== TG 18:2_40:8 ==

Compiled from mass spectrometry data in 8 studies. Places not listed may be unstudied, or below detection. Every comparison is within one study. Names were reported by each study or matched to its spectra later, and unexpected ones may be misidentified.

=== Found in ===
blood plasma (Homo sapiens)  3 studies
liver (Mus musculus)  2 studies
umbilical cord blood plasma (Homo sapiens)  1 study
MCF-7 cells (Homo sapiens)  1 study
T-47D cells (Homo sapiens)  1 study
liver tumor (Mus musculus)  1 study

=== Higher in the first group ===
bone marrow-derived macrophages from male C57BL/6J mice | TLR2 ligand (48 h) vs no ligand, both preloaded with acetylated LDL | 1.8× (n=4)
bone marrow-derived macrophages from male C57BL/6J mice | TLR3 ligand (48 h) vs no ligand, both preloaded with acetylated LDL | 5.1× (n=4)
bone marrow-derived macrophages from male C57BL/6J mice | TLR4 ligand (48 h) vs no ligand, both preloaded with acetylated LDL | 11× (n=4)
bone marrow-derived macrophages from male C57BL/6J mice | TLR7 ligand (48 h) vs no ligand, both preloaded with acetylated LDL | 8.6× (n=4)
bone marrow-derived macrophages from male C57BL/6J mice | TLR9 ligand (48 h) vs no ligand, both preloaded with acetylated LDL | 2× (n=4)
human MCF-7 breast cancer cells | giredestrant plus palbociclib (7 days) vs DMSO | 4.4× (n=4)

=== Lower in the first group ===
liver of adult male mice | chronic 10% CCl4 vs olive oil control | 3.1× (n=6)